== Protein content of washed human milk fat globules (rows 1–210 of 2522) ==

Milk fat globules are lipid droplets that mammary epithelial cells secrete by wrapping them in apical plasma membrane as they bud from the cell. Sometimes a crescent of cytoplasm is trapped along with the droplet. Here, fat globules were floated out of fresh human breast milk collected from two weeks to five months after birth. They were washed in buffer to remove soluble milk proteins and analysed whole, without further fractionation.

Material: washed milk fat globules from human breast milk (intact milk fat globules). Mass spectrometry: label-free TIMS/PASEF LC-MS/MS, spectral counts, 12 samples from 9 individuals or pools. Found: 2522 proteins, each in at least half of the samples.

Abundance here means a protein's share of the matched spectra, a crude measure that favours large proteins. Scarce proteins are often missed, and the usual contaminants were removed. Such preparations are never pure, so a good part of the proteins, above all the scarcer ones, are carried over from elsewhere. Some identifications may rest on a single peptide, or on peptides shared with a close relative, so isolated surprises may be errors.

Gene,Protein,Amount (ppm),Detected in,Annotated in
XDH,Xanthine dehydrogenase/oxidase,45000,12/12,cytoplasm and peroxisome
MFGE8,Lactadherin,24000,12/12,membrane and secreted
FASN,Fatty acid synthase,23000,12/12,cytoplasm and melanosome
PLIN2,Perilipin-2,21000,12/12,membrane and lipid droplet
BTN1A1,Butyrophilin subfamily 1 member A1,19000,12/12,membrane and secreted
LTF,Lactotransferrin,18000,12/12,secreted and cytoplasmic granule
PLIN3,Perilipin-3,9500,12/12,lipid droplet and endosome membrane
ACTB,"Actin, cytoplasmic 1",7800,11/12,cytoplasm and cytoskeleton
ALB,Albumin,7600,12/12,secreted
FABP3,"Fatty acid-binding protein, heart",7200,12/12,cytoplasm
UGP2,UTP--glucose-1-phosphate uridylyltransferase,6400,12/12,cytoplasm
HSP90B1,Endoplasmin,6200,12/12,endoplasmic reticulum and sarcoplasmic reticulum lumen
ENO1,Alpha-enolase,5800,12/12,cytoplasm and cell membrane
CEL,Bile salt-activated lipase,5700,12/12,secreted
MUC4,Mucin-4,5400,12/12,cell membrane and secreted
HSPA5,Endoplasmic reticulum chaperone BiP,5200,12/12,endoplasmic reticulum and melanosome
PIGR,Polymeric immunoglobulin receptor,4600,12/12,cell membrane and secreted
EEF1A1,Elongation factor 1-alpha 1,4500,12/12,cytoplasm and nucleus
CD36,Platelet glycoprotein 4,4400,12/12,cell membrane and membrane raft
CNDP2,Cytosolic non-specific dipeptidase,4400,12/12,cytoplasm
GAPDH,Glyceraldehyde-3-phosphate dehydrogenase,4200,12/12,cytoplasm and cytosol
P4HB,Protein disulfide-isomerase,4200,12/12,endoplasmic reticulum and melanosome
PDIA3,Protein disulfide-isomerase A3,3800,12/12,endoplasmic reticulum and melanosome
CA6,Carbonic anhydrase 6,3800,12/12,secreted
CSN1S1,Alpha-S1-casein,3800,12/12,secreted
CLU,Clusterin,3700,12/12,secreted and cytoplasm
CSN3,Kappa-casein,3500,12/12,secreted
CD14,Monocyte differentiation antigen CD14,3500,12/12,cell membrane and secreted
GANAB,Neutral alpha-glucosidase AB,3400,12/12,endoplasmic reticulum and Golgi
MYOF,Myoferlin,3300,12/12,cell membrane and nucleus
LSS,Lanosterol synthase,3200,12/12,endoplasmic reticulum
CANX,Calnexin,3200,12/12,endoplasmic reticulum and mitochondrion
HSP90AA1,Heat shock protein HSP 90-alpha,3200,12/12,nucleus and cytoplasm
ACTG1,"Actin, cytoplasmic 2",3100,11/12,cytoplasm and cytoskeleton
VAT1,Synaptic vesicle membrane protein VAT-1 homolog,3100,12/12,cytoplasm and mitochondrion
STOM,Stomatin,3000,12/12,cell membrane and cytoplasm
HSPA8,Heat shock cognate 71 kDa protein,3000,12/12,cytoplasm and melanosome
ANXA6,Annexin A6,3000,12/12,cytoplasm and melanosome
SELENBP1,Methanethiol oxidase,3000,12/12,nucleus and cytoplasm
CLTC,Clathrin heavy chain 1,3000,12/12,cytoplasmic vesicle membrane and membrane
MRC1,Macrophage mannose receptor 1,3000,12/12,endosome membrane and cell membrane
RAB18,Ras-related protein Rab-18,2900,12/12,endoplasmic reticulum and Golgi
HYOU1,Hypoxia up-regulated protein 1,2800,12/12,endoplasmic reticulum
MYH9,Myosin-9,2800,12/12,cytoplasm and cytoskeleton
RRBP1,Ribosome-binding protein 1,2600,12/12,endoplasmic reticulum
STXBP2,Syntaxin-binding protein 2,2600,12/12,
DYNC1H1,Cytoplasmic dynein 1 heavy chain 1,2600,12/12,cytoplasm and cytoskeleton
PGM1,Phosphoglucomutase-1,2500,12/12,cytoplasm
C4B,Complement C4-B,2500,12/12,secreted and synapse
RPN1,Dolichyl-diphosphooligosaccharide--protein glycosyltransferase subunit 1,2500,12/12,endoplasmic reticulum and melanosome
ABCG2,Broad substrate specificity ATP-binding cassette transporter ABCG2,2500,12/12,cell membrane and apical cell membrane
EEF2,Elongation factor 2,2500,12/12,cytoplasm and nucleus
RAB1A,Ras-related protein Rab-1A,2500,12/12,Golgi and endoplasmic reticulum
IQGAP1,Ras GTPase-activating-like protein IQGAP1,2400,12/12,cell membrane and nucleus
RPN2,Dolichyl-diphosphooligosaccharide--protein glycosyltransferase subunit 2,2400,12/12,endoplasmic reticulum
NSDHL,"Sterol-4-alpha-carboxylate 3-dehydrogenase, decarboxylating",2300,12/12,endoplasmic reticulum and lipid droplet
GDI2,Rab GDP dissociation inhibitor beta,2300,12/12,cytoplasm and membrane
ALDOA,Fructose-bisphosphate aldolase A,2300,12/12,cytoplasm and myofibril
SMPDL3B,Acid sphingomyelinase-like phosphodiesterase 3b,2300,12/12,secreted and cell membrane
TNC,Tenascin,2300,8/12,secreted and extracellular space
SAR1A,Small COPII coat GTPase SAR1A,2200,12/12,endoplasmic reticulum and Golgi
CSN2,Beta-casein,2200,12/12,secreted
ACSL3,Fatty acid CoA ligase Acsl3,2200,12/12,mitochondrion and peroxisome
CALR,Calreticulin,2200,12/12,endoplasmic reticulum and cytoplasm
IGHA1,Immunoglobulin heavy constant alpha 1,2200,12/12,secreted and cell membrane
CACNA2D1,Voltage-dependent calcium channel subunit alpha-2/delta-1,2100,12/12,membrane and cell membrane
TLR2,Toll-like receptor 2,2100,12/12,membrane and cytoplasmic vesicle
ACO1,Cytoplasmic aconitate hydratase,2100,12/12,cytoplasm and cytosol
RHOA,Transforming protein RhoA,2100,12/12,cell membrane and cytoplasm
ACLY,ATP-citrate synthase,2100,12/12,cytoplasm and cytosol
ACACB,Acetyl-CoA carboxylase 2,2100,12/12,mitochondrion
GLIPR2,Golgi-associated plant pathogenesis-related protein 1,2000,12/12,Golgi
UGGT1,UDP-glucose:glycoprotein glucosyltransferase 1,2000,12/12,endoplasmic reticulum
ARF1,ADP-ribosylation factor 1,2000,12/12,Golgi and synapse
MUC1,Mucin-1,2000,12/12,apical cell membrane and secreted
C3,Complement C3,2000,12/12,secreted and cell surface
FGB,Fibrinogen beta chain,2000,12/12,secreted
PPIA,Peptidyl-prolyl cis-trans isomerase A,2000,12/12,cytoplasm and secreted
CDC42,Cell division control protein 42 homolog,1900,12/12,cell membrane and cytoplasm
PDIA4,Protein disulfide-isomerase A4,1900,12/12,endoplasmic reticulum and melanosome
FOLR1,Folate receptor alpha,1900,12/12,cell membrane and apical cell membrane
ACSL1,Long-chain-fatty-acid--CoA ligase 1,1900,12/12,mitochondrion and peroxisome
CNP,"2',3'-cyclic-nucleotide 3'-phosphodiesterase",1900,12/12,membrane and melanosome
APOA1,Apolipoprotein A-I,1800,12/12,secreted
ACE,Angiotensin-converting enzyme,1800,12/12,cell membrane and cytoplasm
ACTN4,Alpha-actinin-4,1800,12/12,nucleus and cytoplasm
SPP1,Osteopontin,1800,12/12,secreted
GNB1,Guanine nucleotide-binding protein G(I)/G(S)/G(T) subunit beta-1,1800,12/12,
VCP,Transitional endoplasmic reticulum ATPase,1800,12/12,cytoplasm and cytosol
RALA,Ras-related protein Ral-A,1800,12/12,cell membrane and cleavage furrow
PDIA6,Protein disulfide-isomerase A6,1700,12/12,endoplasmic reticulum and cell membrane
RAB5C,Ras-related protein Rab-5C,1700,12/12,cell membrane and early endosome membrane
GSN,Gelsolin,1700,12/12,cytoplasm and cytoskeleton
ACSL4,Long-chain-fatty-acid--CoA ligase 4,1700,12/12,mitochondrion and peroxisome
ANXA2,Annexin A2,1700,12/12,secreted and extracellular space
TKT,Transketolase,1600,12/12,
ANXA5,Annexin A5,1600,12/12,
SNAP23,Synaptosomal-associated protein 23,1600,12/12,cell membrane and synapse
IGKC,Immunoglobulin kappa constant,1600,9/12,secreted and cell membrane
EZR,Ezrin,1600,12/12,apical cell membrane and cell projection
CAT,Catalase,1600,12/12,peroxisome
NAMPT,Nicotinamide phosphoribosyltransferase,1600,12/12,nucleus and cytoplasm
ATP5F1B,"ATP synthase F(1) complex subunit beta, mitochondrial",1600,12/12,mitochondrion
FGG,Fibrinogen gamma chain,1500,12/12,secreted
CIDEA,Lipid transferase CIDEA,1500,12/12,lipid droplet and nucleus
B4GALT1,"Beta-1,4-galactosyltransferase 1",1500,12/12,Golgi and cell membrane
CHRDL2,Chordin-like protein 2,1500,12/12,secreted and cytoplasm
HSP90AB1,Heat shock protein HSP 90-beta,1500,12/12,cytoplasm and melanosome
RAB2A,Ras-related protein Rab-2A,1500,12/12,endoplasmic reticulum and melanosome
YKT6,Synaptobrevin homolog YKT6,1500,12/12,cytoplasm and cytosol
SERPINA3,Alpha-1-antichymotrypsin,1500,12/12,secreted
PGK1,Phosphoglycerate kinase 1,1500,12/12,cytoplasm and cytosol
PEBP1,Phosphatidylethanolamine-binding protein 1,1500,12/12,cytoplasm
RALB,Ras-related protein Ral-B,1500,12/12,cell membrane and midbody
PKM,Pyruvate kinase PKM,1500,12/12,cytoplasm and nucleus
IDH1,Isocitrate dehydrogenase [NADP] cytoplasmic,1400,12/12,cytoplasm and cytosol
DDOST,Dolichyl-diphosphooligosaccharide--protein glycosyltransferase 48 kDa subunit,1400,12/12,endoplasmic reticulum
HLA-DRA,"HLA class II histocompatibility antigen, DR alpha chain",1400,12/12,cell membrane and endoplasmic reticulum
GNAS,Guanine nucleotide-binding protein G(s) subunit alpha isoforms XLas,1400,12/12,cell membrane and apical cell membrane
GFPT1,Glutamine--fructose-6-phosphate aminotransferase [isomerizing] 1,1400,12/12,
RPSA,Small ribosomal subunit protein uS2,1400,12/12,cell membrane and cytoplasm
ATP2B2,Plasma membrane calcium-transporting ATPase 2,1400,12/12,cell membrane and synapse
ADCY3,Adenylate cyclase type 3,1400,12/12,cell membrane and cytoplasm
GPX4,Phospholipid hydroperoxide glutathione peroxidase GPX4,1400,12/12,mitochondrion and cytoplasm
LMAN1,Protein ERGIC-53,1400,12/12,endoplasmic reticulum and Golgi
DPYSL2,Dihydropyrimidinase-related protein 2,1400,12/12,cytoplasm and cytosol
LDHB,L-lactate dehydrogenase B chain,1300,12/12,cytoplasm and mitochondrion
APOH,Beta-2-glycoprotein 1,1300,12/12,secreted
GNB2,Guanine nucleotide-binding protein G(I)/G(S)/G(T) subunit beta-2,1300,12/12,cytoplasm and perinuclear region
FOLH1,Glutamate carboxypeptidase 2,1300,12/12,cell membrane and cytoplasm
ENTPD3,Ectonucleoside triphosphate diphosphohydrolase 3,1300,12/12,cell membrane
PPIB,Peptidyl-prolyl cis-trans isomerase B,1300,12/12,virion and endoplasmic reticulum
GNA11,Guanine nucleotide-binding protein subunit alpha-11,1300,12/12,cell membrane and cytoplasm
CRABP2,Cellular retinoic acid-binding protein 2,1300,12/12,cytoplasm and endoplasmic reticulum
TPI1,Triosephosphate isomerase,1300,12/12,cytoplasm
GNB4,Guanine nucleotide-binding protein subunit beta-4,1300,12/12,
ATP13A4,Probable cation-transporting ATPase 13A4,1200,12/12,early endosome membrane and late endosome membrane
RAB1B,Ras-related protein Rab-1B,1200,12/12,cytoplasm and membrane
RPL3,Large ribosomal subunit protein uL3,1200,12/12,nucleus and nucleolus
SCP2,Sterol carrier protein 2,1200,12/12,peroxisome and cytoplasm
ANXA1,Annexin A1,1200,12/12,nucleus and cytoplasm
EIF5A,Eukaryotic translation initiation factor 5A-1,1200,12/12,cytoplasm and nucleus
DHRS1,Dehydrogenase/reductase SDR family member 1,1200,12/12,endoplasmic reticulum
PRPS2,Ribose-phosphate pyrophosphokinase 2,1200,12/12,
HSD17B4,Peroxisomal multifunctional enzyme type 2,1200,12/12,peroxisome
CFL1,Cofilin-1,1200,12/12,nucleus and cytoplasm
ANXA4,Annexin A4,1200,12/12,zymogen granule membrane
SLC3A2,Amino acid transporter heavy chain SLC3A2,1200,12/12,apical cell membrane and cell membrane
SAR1B,Small COPII coat GTPase SAR1B,1200,12/12,endoplasmic reticulum and Golgi
WDR1,WD repeat-containing protein 1,1200,12/12,cytoplasm and cytoskeleton
WARS1,"Tryptophan--tRNA ligase, cytoplasmic",1200,12/12,cytoplasm
AKR1A1,Aldo-keto reductase family 1 member A1,1200,12/12,cytoplasm and cytosol
RPLP0,Large ribosomal subunit protein uL10,1200,12/12,nucleus and cytoplasm
FKBP4,Peptidyl-prolyl cis-trans isomerase FKBP4,1200,12/12,cytoplasm and cytosol
CKAP4,Cytoskeleton-associated protein 4,1200,12/12,endoplasmic reticulum and cell membrane
PARK7,Parkinson disease protein 7,1200,12/12,cell membrane and cytoplasm
PNP,Purine nucleoside phosphorylase,1100,12/12,cytoplasm
YWHAE,14-3-3 protein epsilon,1100,12/12,nucleus and cytoplasm
TC2N,Tandem C2 domains nuclear protein,1100,12/12,nucleus
LPL,Lipoprotein lipase,1100,12/12,cell membrane and secreted
ACSS2,"Acetyl-coenzyme A synthetase, cytoplasmic",1100,12/12,cytoplasm and cytosol
FLNB,Filamin-B,1100,12/12,cytoplasm and cell cortex
MARCKS,Myristoylated alanine-rich C-kinase substrate,1100,12/12,cell membrane and cytoplasm
EHD1,EH domain-containing protein 1,1100,12/12,recycling endosome membrane and early endosome membrane
SERPINA1,Alpha-1-antitrypsin,1100,11/12,secreted and endoplasmic reticulum
NAPA,Alpha-soluble NSF attachment protein,1100,12/12,cell membrane
DPYSL3,Dihydropyrimidinase-related protein 3,1100,12/12,cytoplasm and cell projection
CMPK1,UMP-CMP kinase,1100,12/12,nucleus and cytoplasm
HSD17B12,Very-long-chain 3-oxoacyl-CoA reductase,1100,12/12,endoplasmic reticulum
OLAH,"S-acyl fatty acid synthase thioesterase, medium chain",1100,12/12,cytoplasm and cytosol
RAP1A,Ras-related protein Rap-1A,1100,12/12,cell membrane and cytoplasm
APMAP,Adipocyte plasma membrane-associated protein,1100,12/12,membrane
AGPS,"Alkyldihydroxyacetonephosphate synthase, peroxisomal",1100,12/12,peroxisome
RPS7,Small ribosomal subunit protein eS7,1100,12/12,cytoplasm and cytoskeleton
RAB7A,Ras-related protein Rab-7a,1100,12/12,cytoplasmic vesicle and phagosome membrane
LYZ,Lysozyme C,1100,12/12,secreted
RAB10,Ras-related protein Rab-10,1100,12/12,cytoplasmic vesicle membrane and Golgi
RRAS,Ras-related protein R-Ras,1100,12/12,cell membrane
LALBA,Alpha-lactalbumin,1100,12/12,secreted
PYGB,"Glycogen phosphorylase, brain form",1100,12/12,
EHD4,EH domain-containing protein 4,1100,12/12,early endosome membrane and recycling endosome membrane
EIF4A1,Eukaryotic initiation factor 4A-I,1100,12/12,cytoplasm and perinuclear region
PRDX6,Peroxiredoxin-6,1000,12/12,cytoplasm and lysosome
HSPB1,Heat shock protein beta-1,1000,12/12,cytoplasm and nucleus
RPS3A,Small ribosomal subunit protein eS1,1000,12/12,cytoplasm and nucleus
PDXK,Pyridoxal kinase,1000,12/12,cytoplasm and cytosol
CCT7,T-complex protein 1 subunit eta,1000,12/12,cytoplasm
GGT1,Glutathione hydrolase 1 proenzyme,1000,12/12,cell membrane
RPL7A,Large ribosomal subunit protein eL8,1000,12/12,cytoplasm
TUBA1B,Tubulin alpha-1B chain,1000,11/12,cytoplasm and cytoskeleton
HSPA1A/HSPA1B,Heat shock 70 kDa protein 1A,1000,12/12,cytoplasm and nucleus
ERLIN2,Erlin-2,990,12/12,endoplasmic reticulum
PGAM1,Phosphoglycerate mutase 1,990,12/12,
PCYOX1,Prenylcysteine oxidase 1,980,12/12,lysosome
TMT1A,Thiol S-methyltransferase TMT1A,980,12/12,lipid droplet and endoplasmic reticulum
ALDH1L1,Cytosolic 10-formyltetrahydrofolate dehydrogenase,980,12/12,cytoplasm and cytosol
RAB35,Ras-related protein Rab-35,980,12/12,cell membrane and membrane
ABHD5,1-acylglycerol-3-phosphate O-acyltransferase ABHD5,980,12/12,cytoplasm and lipid droplet
SND1,Staphylococcal nuclease domain-containing protein 1,970,12/12,cytoplasm and nucleus
PRKCSH,Glucosidase 2 subunit beta,970,12/12,endoplasmic reticulum
PLG,Plasminogen,970,12/12,secreted
APOE,Apolipoprotein E,970,12/12,secreted and extracellular space
SCARB1,Scavenger receptor class B member 1,970,12/12,cell membrane and membrane
PLXNB2,Plexin-B2,960,12/12,cell membrane
YWHAZ,14-3-3 protein zeta/delta,950,12/12,cytoplasm and melanosome
TCP1,T-complex protein 1 subunit alpha,950,12/12,cytoplasm and cytosol
ACAT2,"Acetyl-CoA acetyltransferase, cytosolic",940,12/12,cytoplasm and cytosol
RPS15A,Small ribosomal subunit protein uS8,940,12/12,cytoplasm and nucleus
RAP1B,Ras-related protein Rap-1b,940,12/12,cell membrane and cytoplasm
PTBP1,Polypyrimidine tract-binding protein 1,940,12/12,nucleus

The most abundant proteins are the droplet docking and envelopment machinery (xanthine dehydrogenase, butyrophilin BTN1A1, perilipin-2), together with lactadherin and fatty acid synthase. Lactotransferrin, albumin and caseins remain detectable despite washing, which likely reflects residual milk serum proteins adhering to the globules. Innate immune receptors such as CD14 and the mannose receptor MRC1 are also present. The 12 samples come from 9 women, some of whom gave milk at more than one time point, so they are not fully independent.